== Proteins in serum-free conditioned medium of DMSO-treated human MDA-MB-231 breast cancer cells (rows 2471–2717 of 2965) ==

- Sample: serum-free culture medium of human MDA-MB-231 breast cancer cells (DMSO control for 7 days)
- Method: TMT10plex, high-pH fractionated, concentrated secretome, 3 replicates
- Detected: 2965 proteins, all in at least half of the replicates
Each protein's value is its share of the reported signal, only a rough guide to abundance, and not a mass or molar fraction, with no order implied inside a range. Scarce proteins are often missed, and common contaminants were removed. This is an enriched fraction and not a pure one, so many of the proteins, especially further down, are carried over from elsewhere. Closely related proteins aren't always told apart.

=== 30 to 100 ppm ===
- ABI1, Abl interactor 1; annotated in: cytoplasm and nucleus
- ABRACL, Costars family protein ABRACL
- ACP2, Lysosomal acid phosphatase; annotated in: lysosome
- ACTR1B, Beta-centractin; annotated in: cytoplasm and cytoskeleton
- ADAM8, Disintegrin and metalloproteinase domain-containing protein 8; annotated in: membrane
- ADD3, Gamma-adducin; annotated in: cytoplasm and cytoskeleton
- ADGRF5, Adhesion G protein-coupled receptor F5; annotated in: cell membrane
- ADGRG6, Adhesion G-protein coupled receptor G6; annotated in: cell membrane
- AKAP13, A-kinase anchor protein 13; annotated in: cytoplasm and cytosol
- ANKMY2, Ankyrin repeat and MYND domain-containing protein 2; annotated in: cell projection and cilium
- ANKRD13A, Ankyrin repeat domain-containing protein 13A; annotated in: cell membrane and late endosome
- ANXA7, Annexin A7
- AP1S1, AP-1 complex subunit sigma-1A; annotated in: Golgi and cytoplasmic vesicle membrane
- APPL1, DCC-interacting protein 13-alpha; annotated in: early endosome membrane and nucleus
- ARAP1, Arf-GAP with Rho-GAP domain, ANK repeat and PH domain-containing protein 1; annotated in: cytoplasm and Golgi
- ARF5, ADP-ribosylation factor 5; annotated in: Golgi and cytoplasm
- ARHGAP5, Rho GTPase-activating protein 5; annotated in: cytoplasm and cell membrane
- ARL1, ADP-ribosylation factor-like protein 1; annotated in: Golgi and membrane
- ARL2, ADP-ribosylation factor-like protein 2; annotated in: mitochondrion and cytoplasm
- ARL6IP5, PRA1 family protein 3; annotated in: endoplasmic reticulum and cell membrane
- ARRB1, Beta-arrestin-1; annotated in: cytoplasm and nucleus
- ATG3, Ubiquitin-like-conjugating enzyme ATG3; annotated in: cytoplasm
- ATXN2, Ataxin-2; annotated in: cytoplasm
- B3GALNT1, UDP-GalNAc:beta-1,3-N-acetylgalactosaminyltransferase 1; annotated in: Golgi
- B4GALT5, Beta-1,4-galactosyltransferase 5; annotated in: Golgi
- BCCIP, BRCA2 and CDKN1A-interacting protein; annotated in: nucleus and cytoplasm
- BCR, Breakpoint cluster region protein; annotated in: postsynaptic density and cell projection
- BIN3, Bridging integrator 3; annotated in: cytoplasm and cytoskeleton
- BMI1, Polycomb complex protein BMI-1; annotated in: nucleus and cytoplasm
- C1orf50, Uncharacterized protein C1orf50
- CA11, Carbonic anhydrase-related protein 11; annotated in: secreted
- CADM4, Cell adhesion molecule 4; annotated in: membrane
- CALCOCO1, Calcium-binding and coiled-coil domain-containing protein 1; annotated in: cytoplasm and nucleus
- CAMSAP2, Calmodulin-regulated spectrin-associated protein 2; annotated in: cytoplasm and cytoskeleton
- CASP6, Caspase-6; annotated in: cytoplasm and nucleus
- CBX5, Chromobox protein homolog 5; annotated in: nucleus and chromosome
- CC2D1A, Coiled-coil and C2 domain-containing protein 1A; annotated in: cytoplasm and nucleus
- CC2D1B, Coiled-coil and C2 domain-containing protein 1B; annotated in: nucleus
- CCAR2, Cell cycle and apoptosis regulator protein 2; annotated in: nucleus and cytoplasm
- CCDC9B, Coiled-coil domain-containing protein 9B
- CCZ1B, Vacuolar fusion protein CCZ1 homolog B; annotated in: lysosome
- CELF1, CUGBP Elav-like family member 1; annotated in: nucleus and cytoplasm
- CFP, Properdin; annotated in: secreted
- CGAS, Cyclic GMP-AMP synthase; annotated in: nucleus and chromosome
- CHP1, Calcineurin B homologous protein 1; annotated in: nucleus and cytoplasm
- CLTCL1, Clathrin heavy chain 2; annotated in: cytoplasmic vesicle membrane and membrane
- CMAS, N-acylneuraminate cytidylyltransferase; annotated in: nucleus
- CNOT3, CCR4-NOT transcription complex subunit 3; annotated in: cytoplasm and nucleus
- CNTNAP3B, Contactin-associated protein-like 3B; annotated in: membrane
- COG2, Conserved oligomeric Golgi complex subunit 2; annotated in: Golgi
- COL7A1, Collagen alpha-1(VII) chain; annotated in: secreted and extracellular space
- COX5B, Cytochrome c oxidase subunit 5B, mitochondrial; annotated in: mitochondrion
- CTSV, Cathepsin L2; annotated in: lysosome
- CYB5A, Cytochrome b5; annotated in: endoplasmic reticulum and microsome membrane
- DAB2, Disabled homolog 2; annotated in: cytoplasm and cytoplasmic vesicle
- DDX46, Probable ATP-dependent RNA helicase DDX46; annotated in: nucleus and cajal body
- DENND10, DENN domain-containing protein 10; annotated in: late endosome
- DHX36, ATP-dependent DNA/RNA helicase DHX36; annotated in: nucleus and cytoplasm
- DLAT, Dihydrolipoyllysine-residue acetyltransferase component of pyruvate dehydrogenase complex, mitochondrial; annotated in: mitochondrion
- DNAJB12, DnaJ homolog subfamily B member 12; annotated in: endoplasmic reticulum and nucleus
- DOCK9, Dedicator of cytokinesis protein 9; annotated in: endomembrane system
- DOHH, Deoxyhypusine hydroxylase
- DPH5, Diphthine methyl ester synthase
- DPY30, Protein dpy-30 homolog; annotated in: nucleus and Golgi
- EFCAB14, EF-hand calcium-binding domain-containing protein 14
- EHBP1, EH domain-binding protein 1; annotated in: cytoplasm and membrane
- EHBP1L1, EH domain-binding protein 1-like protein 1; annotated in: endosome
- EIF2B5, Translation initiation factor eIF2B subunit epsilon; annotated in: cytoplasm and cytosol
- ELOC, Elongin-C; annotated in: nucleus
- ELP3, Elongator complex protein 3; annotated in: cytoplasm and nucleus
- ENG, Endoglin; annotated in: cell membrane
- ENO3, Beta-enolase; annotated in: cytoplasm
- ENOSF1, Mitochondrial enolase superfamily member 1; annotated in: mitochondrion
- EPHA4, Ephrin type-A receptor 4; annotated in: cell membrane and cell projection
- EPN2, Epsin-2; annotated in: cytoplasm and cytoplasmic vesicle
- ERAP2, Endoplasmic reticulum aminopeptidase 2; annotated in: endoplasmic reticulum
- ERBIN, Erbin; annotated in: cell junction and hemidesmosome
- ERC1, ELKS/Rab6-interacting/CAST family member 1; annotated in: cytoplasm and cytoskeleton
- EXOC1, Exocyst complex component 1; annotated in: midbody and midbody ring
- EXOC4, Exocyst complex component 4; annotated in: midbody and midbody ring
- EXOSC8, Exosome complex component RRP43; annotated in: cytoplasm and nucleus
- F3, Tissue factor; annotated in: membrane and secreted
- FAF2, FAS-associated factor 2; annotated in: cytoplasm and lipid droplet
- FAM114A1, Protein NOXP20; annotated in: cytoplasm
- FBXL18, F-box/LRR-repeat protein 18
- FCHO2, F-BAR domain only protein 2; annotated in: membrane and clathrin-coated pit
- FHIT, Bis(5'-adenosyl)-triphosphatase; annotated in: cytoplasm and mitochondrion
- FLOT1, Flotillin-1; annotated in: cell membrane and endosome
- FREM2, FRAS1-related extracellular matrix protein 2; annotated in: cell membrane
- FRMD8P1, Putative FERM domain-containing protein FRMD8P1
- GBF1, Golgi-specific brefeldin A-resistance guanine nucleotide exchange factor 1; annotated in: Golgi and endoplasmic reticulum
- GDF15, Growth/differentiation factor 15; annotated in: secreted
- GLCE, D-glucuronyl C5-epimerase; annotated in: Golgi
- GNB4, Guanine nucleotide-binding protein subunit beta-4
- GOLGB1, Golgin subfamily B member 1; annotated in: Golgi
- GOLPH3, Golgi phosphoprotein 3; annotated in: Golgi and mitochondrion
- GON7, EKC/KEOPS complex subunit GON7; annotated in: nucleus
- GRIPAP1, GRIP1-associated protein 1; annotated in: early endosome membrane and recycling endosome membrane
- GSTM2, Glutathione S-transferase Mu 2; annotated in: cytoplasm
- GUK1, Guanylate kinase; annotated in: photoreceptor inner segment and cytoplasm
- GYG1, Glycogenin-1; annotated in: cytoplasm and nucleus
- H2AZ2, Histone H2A.V; annotated in: nucleus and chromosome
- H2BC21, Histone H2B type 2-E; annotated in: nucleus and chromosome
- HACE1, E3 ubiquitin-protein ligase HACE1; annotated in: Golgi and cytoplasm
- HDDC3, Guanosine-3',5'-bis(diphosphate) 3'-pyrophosphohydrolase MESH1
- HDGFL2, Hepatoma-derived growth factor-related protein 2; annotated in: nucleus and cytoplasm
- HEG1, Protein HEG homolog 1; annotated in: cell membrane and cell junction
- HNRNPH2, Heterogeneous nuclear ribonucleoprotein H2; annotated in: nucleus and nucleoplasm
- HNRNPLL, Heterogeneous nuclear ribonucleoprotein L-like
- HPF1, Histone PARylation factor 1; annotated in: chromosome and nucleus
- IGBP1, Immunoglobulin-binding protein 1; annotated in: cytoplasm
- IGF2BP3, Insulin-like growth factor 2 mRNA-binding protein 3; annotated in: nucleus and cytoplasm
- IGFALS, Insulin-like growth factor-binding protein complex acid labile subunit; annotated in: secreted and extracellular space
- INPPL1, Phosphatidylinositol 3,4,5-trisphosphate 5-phosphatase 2; annotated in: cytoplasm and cytosol
- ITGB5, Integrin beta-5; annotated in: cell membrane
- IVD, Isovaleryl-CoA dehydrogenase, mitochondrial; annotated in: mitochondrion
- KLC4, Kinesin light chain 4; annotated in: cytoplasm and cytoskeleton
- L3HYPDH, Trans-3-hydroxy-L-proline dehydratase
- LARP4B, La-related protein 4B; annotated in: cytoplasm and cytosol
- LCN2, Neutrophil gelatinase-associated lipocalin; annotated in: secreted and cytoplasmic granule lumen
- LIG4, DNA ligase 4; annotated in: nucleus
- LSM1, U6 snRNA-associated Sm-like protein LSm1; annotated in: cytoplasm and p-body
- LSM8, U6 snRNA-associated Sm-like protein LSm8; annotated in: nucleus
- LXN, Latexin; annotated in: cytoplasm
- MAGI1, Membrane-associated guanylate kinase, WW and PDZ domain-containing protein 1; annotated in: cell junction and tight junction
- MAP2K3, Dual specificity mitogen-activated protein kinase kinase 3
- ME2, NAD-dependent malic enzyme, mitochondrial; annotated in: mitochondrion
- MEA1, Male-enhanced antigen 1
- MEGF6, Multiple epidermal growth factor-like domains protein 6; annotated in: secreted
- MEMO1, Protein MEMO1
- MMP3, Stromelysin-1; annotated in: secreted and extracellular space
- MOGS, Mannosyl-oligosaccharide glucosidase; annotated in: endoplasmic reticulum
- MYH14, Myosin-14
- MYO1B, Unconventional myosin-Ib
- NCAPG, Condensin complex subunit 3; annotated in: nucleus and cytoplasm
- NCAPH, Condensin complex subunit 2; annotated in: nucleus and cytoplasm
- NCK1, SH2/SH3 adapter protein NCK1; annotated in: cytoplasm and endoplasmic reticulum
- NCKIPSD, NCK-interacting protein with SH3 domain; annotated in: nucleus
- NECAP1, Adaptin ear-binding coat-associated protein 1; annotated in: cytoplasmic vesicle and clathrin-coated vesicle membrane
- NEDD1, Protein NEDD1; annotated in: cytoplasm and cytoskeleton
- NEDD4, E3 ubiquitin-protein ligase NEDD4; annotated in: cytoplasm and nucleus
- NEK7, Serine/threonine-protein kinase Nek7; annotated in: nucleus and cytoplasm
- NLE1, Notchless protein homolog 1; annotated in: nucleus and nucleolus
- NMD3, 60S ribosomal export protein NMD3; annotated in: cytoplasm and nucleus
- NMRAL1, NmrA-like family domain-containing protein 1; annotated in: cytoplasm and perinuclear region
- NOTCH1, Neurogenic locus notch homolog protein 1; annotated in: cell membrane and late endosome membrane
- NRAS, GTPase NRas; annotated in: cell membrane and Golgi
- NT5C3A, Cytosolic 5'-nucleotidase 3A; annotated in: cytoplasm and endoplasmic reticulum
- NTAN1, Protein N-terminal asparagine amidohydrolase; annotated in: cytoplasm
- NUBP1, Cytosolic Fe-S cluster assembly factor NUBP1; annotated in: cytoplasm and nucleus
- OBSCN, Obscurin; annotated in: cytoplasm and myofibril
- OS9, Protein OS-9; annotated in: endoplasmic reticulum
- OTUD6B, Deubiquitinase OTUD6B
- PANK4, 4'-phosphopantetheine phosphatase; annotated in: cytoplasm
- PCDH20, Protocadherin-20; annotated in: cell membrane
- PCDHB16, Protocadherin beta-16; annotated in: membrane
- PDCD4, Programmed cell death protein 4; annotated in: nucleus and cytoplasm
- PDE1C, Dual specificity calcium/calmodulin-dependent 3',5'-cyclic nucleotide phosphodiesterase 1C; annotated in: lysosome
- PDE5A, cGMP-specific 3',5'-cyclic phosphodiesterase
- PDXDC1, Pyridoxal-dependent decarboxylase domain-containing protein 1
- PGLYRP2, N-acetylmuramoyl-L-alanine amidase; annotated in: secreted and membrane
- PIP4K2B, Phosphatidylinositol 5-phosphate 4-kinase type-2 beta; annotated in: endoplasmic reticulum and cell membrane
- PLSCR3, Phospholipid scramblase 3; annotated in: mitochondrion and nucleus
- POLR2D, DNA-directed RNA polymerase II subunit RPB4; annotated in: nucleus
- POLR2H, DNA-directed RNA polymerases I, II, and III subunit RPABC3; annotated in: nucleus and nucleolus
- PPP4R1, Serine/threonine-protein phosphatase 4 regulatory subunit 1
- PPP4R2, Serine/threonine-protein phosphatase 4 regulatory subunit 2; annotated in: cytoplasm and cytoskeleton
- PRKACB, cAMP-dependent protein kinase catalytic subunit beta; annotated in: cytoplasm and cell membrane
- PSMG4, Proteasome assembly chaperone 4
- PTGR1, Prostaglandin reductase 1; annotated in: cytoplasm
- Q6ZSR9, Uncharacterized protein FLJ45252
- RAB11FIP1, Rab11 family-interacting protein 1; annotated in: recycling endosome and cytoplasmic vesicle
- RAB13, Ras-related protein Rab-13; annotated in: cell membrane and cytoplasmic vesicle membrane
- RAB23, Ras-related protein Rab-23; annotated in: cell membrane and cytoplasm
- RAB32, Ras-related protein Rab-32; annotated in: mitochondrion and cytoplasmic vesicle
- RABEP2, Rab GTPase-binding effector protein 2; annotated in: cytoplasm and early endosome
- RBCK1, RanBP-type and C3HC4-type zinc finger-containing protein 1
- RNF31, E3 ubiquitin-protein ligase RNF31; annotated in: cytoplasm
- RPS27L, Ribosomal protein eS27-like
- RRAS, Ras-related protein R-Ras; annotated in: cell membrane
- RRM2, Ribonucleoside-diphosphate reductase subunit M2; annotated in: cytoplasm and nucleus
- RRM2B, Ribonucleoside-diphosphate reductase subunit M2 B; annotated in: cytoplasm and nucleus
- RUFY1, RUN and FYVE domain-containing protein 1; annotated in: early endosome membrane
- SARS2, Serine--tRNA ligase, mitochondrial; annotated in: mitochondrion
- SART1, U4/U6.U5 tri-snRNP-associated protein 1; annotated in: nucleus
- SCYL2, SCY1-like protein 2; annotated in: cytoplasmic vesicle and clathrin-coated vesicle
- SDSL, Serine dehydratase-like
- SECTM1, Secreted and transmembrane protein 1; annotated in: cell membrane and secreted
- SEMA3D, Semaphorin-3D; annotated in: secreted
- SEMA6D, Semaphorin-6D; annotated in: cell membrane and cytoplasm
- SERINC3, Serine incorporator 3; annotated in: cell membrane and Golgi
- SH3GLB2, Endophilin-B2; annotated in: cytoplasm
- SLC29A1, Equilibrative nucleoside transporter 1; annotated in: basolateral cell membrane and apical cell membrane
- SMAD3, Mothers against decapentaplegic homolog 3; annotated in: cytoplasm and nucleus
- SNRPA1, U2 small nuclear ribonucleoprotein A'; annotated in: nucleus
- SNRPD3, Small nuclear ribonucleoprotein Sm D3; annotated in: cytoplasm and cytosol
- SPANXB1, Sperm protein associated with the nucleus on the X chromosome B1; annotated in: cytoplasm and nucleus
- SPECC1, Cytospin-B; annotated in: nucleus and membrane
- SPRING1, SREBP regulating gene protein; annotated in: Golgi
- SPTBN2, Spectrin beta chain, non-erythrocytic 2; annotated in: cytoplasm and cytoskeleton
- SRP19, Signal recognition particle 19 kDa protein; annotated in: cytoplasm and nucleus
- SRSF11, Serine/arginine-rich splicing factor 11; annotated in: nucleus
- ST6GAL1, Beta-galactoside alpha-2,6-sialyltransferase 1; annotated in: Golgi and secreted
- STAM2, Signal transducing adapter molecule 2; annotated in: cytoplasm and early endosome membrane
- STXBP1, Syntaxin-binding protein 1; annotated in: cytoplasm and cytosol
- SUCLG1, Succinate--CoA ligase [ADP/GDP-forming] subunit alpha, mitochondrial; annotated in: mitochondrion
- SVIL, Supervillin; annotated in: cell membrane and cytoplasm
- SYNM, Synemin; annotated in: cytoplasm and cytoskeleton
- TACC1, Transforming acidic coiled-coil-containing protein 1; annotated in: cytoplasm and nucleus
- TARDBP, TAR DNA-binding protein 43; annotated in: nucleus and cytoplasm
- TBC1D9B, TBC1 domain family member 9B; annotated in: membrane
- TBCC, Tubulin-specific chaperone C; annotated in: cytoplasm
- TBCEL, Tubulin-specific chaperone cofactor E-like protein; annotated in: cytoplasm and cytoskeleton
- TENM3, Teneurin-3; annotated in: cell membrane and cell projection
- TERF2IP, Telomeric repeat-binding factor 2-interacting protein 1; annotated in: nucleus and cytoplasm
- TNFRSF10B, Tumor necrosis factor receptor superfamily member 10B; annotated in: membrane
- TOE1, Target of EGR1 protein 1; annotated in: nucleus and nucleolus
- TOR1AIP1, Torsin-1A-interacting protein 1; annotated in: nucleus
- TOR1AIP2, Torsin-1A-interacting protein 2; annotated in: endoplasmic reticulum and nucleus
- TOR4A, Torsin-4A; annotated in: membrane
- TRAF6, TNF receptor-associated factor 6; annotated in: cytoplasm and cell cortex
- TRIM32, E3 ubiquitin-protein ligase TRIM32; annotated in: cytoplasm and mitochondrion
- TRIP13, Pachytene checkpoint protein 2 homolog
- TRMT6, tRNA (adenine(58)-N(1))-methyltransferase non-catalytic subunit TRM6; annotated in: nucleus
- TRMT61A, tRNA (adenine(58)-N(1))-methyltransferase catalytic subunit TRMT61A; annotated in: nucleus
- TSC22D2, TSC22 domain family protein 2
- TSKU, Tsukushi; annotated in: secreted
- TUBB2A, Tubulin beta-2A chain; annotated in: cytoplasm and cytoskeleton
- TXNDC16, Thioredoxin domain-containing protein 16; annotated in: secreted and endoplasmic reticulum
- TXNRD2, Thioredoxin reductase 2, mitochondrial; annotated in: mitochondrion
- UBASH3B, Ubiquitin-associated and SH3 domain-containing protein B; annotated in: cytoplasm and nucleus
- UBE2B, Ubiquitin-conjugating enzyme E2 B; annotated in: cell membrane and nucleus
- UBE2E1, Ubiquitin-conjugating enzyme E2 E1; annotated in: nucleus
- UBE2H, Ubiquitin-conjugating enzyme E2 H
- UBE2Z, Ubiquitin-conjugating enzyme E2 Z; annotated in: cytoplasm and nucleus
- USP10, Ubiquitin carboxyl-terminal hydrolase 10; annotated in: cytoplasm and nucleus
- USP19, Ubiquitin carboxyl-terminal hydrolase 19; annotated in: endoplasmic reticulum
- USP9X, Ubiquitin carboxyl-terminal hydrolase 9X; annotated in: cytoplasm and cytosol
- VAMP7, Vesicle-associated membrane protein 7; annotated in: cytoplasmic vesicle and secretory vesicle membrane
- VPS33B, Vacuolar protein sorting-associated protein 33B; annotated in: late endosome membrane and lysosome
- WASF2, Actin-binding protein WASF2; annotated in: cytoplasm and cytoskeleton
- WDHD1, WD repeat and HMG-box DNA-binding protein 1; annotated in: nucleus and nucleoplasm
- WRAP53, Telomerase Cajal body protein 1; annotated in: nucleus and cajal body
- YBX3, Y-box-binding protein 3; annotated in: cytoplasm and nucleus
- YES1, Tyrosine-protein kinase Yes; annotated in: cell membrane and cytoplasm
- ZBTB8OS, Protein archease
- ZFYVE19, Abscission/NoCut checkpoint regulator; annotated in: cytoplasm and cytoskeleton